NEBL (nebulette) in Equus caballus [ENSECAP00000005834]

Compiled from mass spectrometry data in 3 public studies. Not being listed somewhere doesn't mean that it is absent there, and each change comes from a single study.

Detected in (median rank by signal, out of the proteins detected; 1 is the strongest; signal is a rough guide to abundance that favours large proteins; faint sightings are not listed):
- right ventricle — #120 of 4600 (1 study)
- left ventricle — #780 of 3600 (2 studies, 130 to 1400)
- right atrium — #890 of 3900 (2 studies, 190 to 1600)
- left atrium — #940 of 3100 (3 studies, 130 to 1400)